**HABP4, Intracellular hyaluronan-binding protein 4 in Homo sapiens (entries 1 to 158 of 317)**

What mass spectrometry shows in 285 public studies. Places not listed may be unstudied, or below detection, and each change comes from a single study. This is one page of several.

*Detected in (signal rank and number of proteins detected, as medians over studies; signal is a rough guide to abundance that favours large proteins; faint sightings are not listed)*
- iPSC-derived retinal pigment epithelium [no. 1600 of 7600 (1 study)]
- SK-MEL-28 cells [no. 2000 of 11000 (1 study)]
- MRC-5 cells (Homo sapiens with Simian adenovirus Y25 with Severe acute respiratory syndrome coronavirus 2) [no. 1700 of 5900 (1 study)]
- MRC-5 cells [no. 1700 of 5900 (1 study)]
- entorhinal cortex [no. 1600 of 4800 (1 study)]
- HFFF-TERT fibroblasts (Homo sapiens with Human betaherpesvirus 5) [no. 2000 of 7800 (1 study)]
- osteoblasts [no. 2000 of 7100 (1 study)]
- metastatic pancreatic ductal adenocarcinoma tumor [no. 2000 of 7000 (1 study)]
- valve interstitial cells [no. 2100 of 7600 (1 study)]
- perirhinal cortex [no. 1800 of 4900 (1 study)]
- gingival fibroblasts (Homo sapiens with Human alphaherpesvirus 1) [no. 1900 of 5200 (1 study)]
- OV81.2 cells [no. 2200 of 7200 (1 study)]
- K029A cells [no. 2100 of 6600 (1 study)]
- fibroblasts (Homo sapiens with Human betaherpesvirus 5) [no. 2200 of 6900 (1 study)]
- CA1 region of hippocampus [no. 2000 of 5300 (1 study)]
- fibroblasts (Homo sapiens with Murine respirovirus) [no. 2500 of 7300 (1 study)]
- germinal vesicle oocytes [no. 2200 of 6000 (1 study)]
- kidney tubules [no. 2100 of 5000 (1 study)]
- pancreatic islets [no. 2200 of 5200 (2 studies, 1400 to 2900)]
- HCCLM3 cells [no. 2300 of 5800 (1 study)]
- cancer-associated fibroblasts [no. 2500 of 6700 (2 studies, 1800 to 3200)]
- A-498 cells [no. 2600 of 7400 (1 study)]
- fibroblasts [no. 2500 of 6800 (3 studies, 2500 to 2900)]
- UPMM3 cells [no. 1800 of 3200 (1 study)]
- osteosarcoma cells [no. 2700 of 7100 (1 study)]
- Huh7 cells [no. 2900 of 8200 (5 studies, 2600 to 4900)]
- bone marrow mesenchymal stem cells [no. 2700 of 7100 (1 study)]
- ARPE-19 cells [no. 3000 of 8300 (1 study)]
- iPSC-derived neurons [no. 2700 of 6900 (3 studies, 2200 to 3000)]
- induced neurons [no. 3000 of 8000 (2 studies, 1400 to 4500)]
- dentate gyrus [no. 2300 of 4900 (1 study)]
- skin fibroblasts [no. 2400 of 5100 (4 studies, 1800 to 3000)]
- 2-cell embryo [no. 2600 of 6100 (1 study)]
- prefrontal cortex [no. 3100 of 8500 (1 study)]
- synovial fibroblasts [no. 2200 of 4100 (2 studies, 1500 to 2800)]
- HMy2.C1R cells [no. 3000 of 7700 (1 study)]
- pancreatic cancer cells [no. 2900 of 7000 (2 studies, 2400 to 3400)]
- LX-2 cells [no. 3000 of 7300 (2 studies, 2400 to 3600)]
- cortical organoids [no. 2700 of 6100 (1 study)]
- SK-OV-3 cells [no. 2500 of 4900 (1 study)]
- kidney tubular epithelial cells [no. 3400 of 9200 (1 study)]
- parietal cortex [no. 2200 of 3700 (1 study)]
- stem cell-derived islets [no. 2500 of 4700 (1 study)]
- midbrain organoids [no. 2900 of 6300 (1 study)]
- occipital cortex [no. 2300 of 3800 (1 study)]
- RKO cells [no. 3100 of 7300 (3 studies, 3000 to 3700)]
- iPSC-derived astrocytes [no. 3100 of 6900 (2 studies, 2700 to 3400)]
- IMR-90 cells [no. 3200 of 7500 (1 study)]
- 1321N1 cells [no. 3900 of 11000 (1 study)]
- hippocampus [no. 2600 of 4800 (3 studies, 1600 to 2700)]
- hepatic stellate cells [no. 3000 of 6400 (1 study)]
- lung [no. 3800 of 9800 (2 studies, 2900 to 4600)]
- NCI-H1975 cells [no. 3400 of 7900 (1 study)]
- frontal cortex [no. 2400 of 3900 (4 studies, 2200 to 2400)]
- colorectal cancer organoid cells [no. 2600 of 4700 (2 studies, 1700 to 3600)]
- cerebral cortex [no. 2900 of 5500 (4 studies, 2200 to 3000)]
- neurons [no. 3000 of 5800 (1 study)]
- bone marrow mesenchymal stromal cells [no. 3000 of 5800 (1 study)]
- ovarian clear cell carcinoma cells [no. 3100 of 6100 (1 study)]
- kidney tubulointerstitium [no. 3300 of 6800 (1 study)]
- neural stem cells [no. 3700 of 8400 (2 studies, 2600 to 4800)]
- double-positive cells [no. 3100 of 5800 (1 study)]
- OV231 cells [no. 3400 of 7200 (1 study)]
- H1299 cells [no. 3500 of 7500 (2 studies, 3200 to 3900)]
- A549 cells [no. 3500 of 7400 (14 studies, middle half 3000 to 4200)]
- U-87 MG cells [no. 3500 of 7400 (1 study)]
- glioblastoma [no. 3800 of 8300 (2 studies, 3300 to 4200)]
- iPSC-derived myoblasts [no. 3100 of 5700 (1 study)]
- BT-549 cells [no. 3500 of 7000 (1 study)]
- HAP1 cells [no. 3700 of 7600 (5 studies, 3400 to 5900)]
- cardiac fibroblasts [no. 2600 of 3900 (1 study)]
- embryonic stem cells [no. 4100 of 9300 (2 studies, 3600 to 4500)]
- SW480 and SW620 cells [no. 2600 of 3700 (1 study)]
- neural progenitor cells [no. 3400 of 6500 (2 studies, 3200 to 3700)]
- GAMG cells [no. 3500 of 7000 (2 studies, 2900 to 4200)]
- hTERT RPE-1 cells [no. 3800 of 7800 (2 studies, 3000 to 4500)]
- GSC456 glioblastoma stem cells [no. 3600 of 7000 (1 study)]
- LS180 cells [no. 4500 of 11000 (1 study)]
- dermal fibroblasts [no. 3200 of 5700 (5 studies, 1700 to 4200)]
- iPSC-derived neural cells [no. 3900 of 8300 (1 study)]
- 1BR3-hTERT cells [no. 3700 of 7400 (1 study)]
- pericytes (Homo sapiens with Severe acute respiratory syndrome coronavirus 2) [no. 3500 of 6500 (1 study)]
- EA.hy926 cells [no. 3900 of 7900 (2 studies, 3100 to 4600)]
- QBI-293 cells [no. 3600 of 7000 (1 study)]
- renal proximal tubular epithelial cells [no. 3800 of 7500 (1 study)]
- NB1 cells [no. 4000 of 8300 (2 studies, 3000 to 5000)]
- A549 cells (Homo sapiens with Simian adenovirus Y25 with Severe acute respiratory syndrome coronavirus 2) [no. 3500 of 6400 (1 study)]
- iPSC-derived astrocytes (Homo sapiens with JC polyomavirus) [no. 3800 of 7600 (1 study)]
- renal proximal tubular epithelial cells (Homo sapiens with BK polyomavirus) [no. 3800 of 7500 (1 study)]
- pericytes (Homo sapiens with Human immunodeficiency virus 1 with Severe acute respiratory syndrome coronavirus 2) [no. 3600 of 6500 (1 study)]
- MEL202 R625G-DEG cells [no. 3900 of 7900 (1 study)]
- pluripotent stem cell-derived neurons [no. 2800 of 4100 (1 study)]
- Capan-2 cells [no. 3100 of 4900 (1 study)]
- dental pulp stem cells [no. 2900 of 4400 (1 study)]
- HCT116 cells [no. 3700 of 6700 (12 studies, middle half 3200 to 4100)]
- HFFF-TERT fibroblasts (Homo sapiens with human cytomegalovirus) [no. 3800 of 7300 (1 study)]
- iPSC-derived cardiomyocytes [no. 3600 of 6500 (3 studies, 2100 to 7300)]
- A549 cells (Homo sapiens with Influenza A virus) [no. 4200 of 8800 (2 studies, 3500 to 4900)]
- HepG2 cells [no. 4000 of 8000 (8 studies, middle half 3800 to 5300)]
- MDA-MB-231 cells [no. 4100 of 8500 (6 studies, 3500 to 6100)]
- iPSC-derived neuronal cells [no. 4000 of 7600 (1 study)]
- RPE1 cells [no. 3300 of 5100 (2 studies, 2900 to 3700)]
- fibroblasts (Homo sapiens with human cytomegalovirus) [no. 3700 of 6600 (1 study)]
- MIA PaCa-2 cells [no. 3700 of 6500 (6 studies, 3300 to 4500)]
- iPSC-derived cortical neurons [no. 3400 of 5500 (2 studies, 2600 to 4200)]
- DAOY cells [no. 3900 of 7000 (1 study)]
- SK-N-SH cells (Homo sapiens with Severe acute respiratory syndrome coronavirus 2) [no. 3200 of 4600 (1 study)]
- KM12C cells [no. 3900 of 6800 (1 study)]
- HPAF-II cells [no. 3300 of 4900 (1 study)]
- left ventricle [no. 3600 of 5800 (2 studies, 2600 to 4600)]
- Ewing sarcoma cells [no. 4000 of 7300 (1 study)]
- kidney cortex [no. 3700 of 6200 (1 study)]
- Panc-1 cells [no. 3900 of 6800 (4 studies, 2500 to 5300)]
- iPSC-derived midbrain dopaminergic neurons [no. 3900 of 6800 (2 studies, 3900 to 4000)]
- lymphoma cell lines [no. 4600 of 9100 (1 study)]
- kidney [no. 3600 of 5400 (2 studies, 2700 to 4400)]
- colon cancer cells [no. 3800 of 6100 (1 study)]
- HPAC cells [no. 3800 of 6100 (1 study)]
- HUVEC-CS cells [no. 3700 of 5900 (1 study)]
- mesenchymal stem cells [no. 3800 of 6300 (1 study)]
- MAST109 cells [no. 4500 of 8700 (1 study)]
- SNU-C5 cells (Homo sapiens with Escherichia coli) [no. 4700 of 9100 (1 study)]
- BLM cells [no. 4300 of 7700 (1 study)]
- testis [no. 3700 of 5700 (1 study)]
- T47D cells [no. 4000 of 6900 (1 study)]
- Merkel cell carcinoma xenograft tumor (Homo sapiens with Mus musculus) [no. 5100 of 11000 (1 study)]
- TIG-3 cells [no. 4000 of 6700 (1 study)]
- iPSC-derived macrophages [no. 4700 of 9100 (1 study)]
- Mast97 cells [no. 4600 of 8700 (1 study)]
- BE(2)-C cells [no. 4200 of 7400 (1 study)]
- foreskin fibroblasts [no. 4200 of 7200 (1 study)]
- pericytes [no. 4000 of 6500 (1 study)]
- HEK293T cells [no. 4300 of 7600 (5 studies, 2100 to 5100)]
- cancer cell lines [no. 4100 of 6900 (2 studies, 4100 to 4200)]
- giant cell tumor of bone cells [no. 4200 of 7000 (1 study)]
- OVCAR-8 cells [no. 4100 of 6600 (1 study)]
- pancreatic neuroendocrine neoplasm [no. 4200 of 7000 (1 study)]
- cardiac endothelial cells [no. 4600 of 8400 (1 study)]
- retinal pigment epithelium [no. 4200 of 7100 (1 study)]
- 22Rv1 cells [no. 3900 of 6100 (2 studies, 3200 to 4700)]
- cerebral organoids [no. 4100 of 6800 (3 studies, 2000 to 5200)]
- lung endothelial cells [no. 4600 of 8500 (1 study)]
- T24 cells [no. 4400 of 7700 (2 studies, 3900 to 4900)]
- kidney endothelial cells [no. 4600 of 8500 (1 study)]
- SNU-C5 cells [no. 4500 of 8000 (1 study)]
- hESC-derived organoids [no. 4300 of 7200 (1 study)]
- LM2 cells [no. 4300 of 7400 (1 study)]
- SK-MEL-2 cells [no. 4100 of 6600 (1 study)]
- NCI-H929 cells [no. 4700 of 8500 (1 study)]
- white matter [no. 4200 of 6900 (1 study)]
- telencephalic organoids [no. 3900 of 5900 (1 study)]
- U251 cells [no. 3800 of 5400 (1 study)]
- SH-SY5Y cells [no. 4900 of 9000 (6 studies, 2600 to 6200)]
- SaOS-2 cells [no. 4300 of 7000 (1 study)]
- MCF7 cells [no. 4600 of 7800 (5 studies, 3900 to 5700)]
- liver endothelial cells [no. 4800 of 8400 (1 study)]
- blood outgrowth endothelial cells [no. 4700 of 8300 (1 study)]
- SKOV3-IP1 cells [no. 4100 of 6300 (1 study)]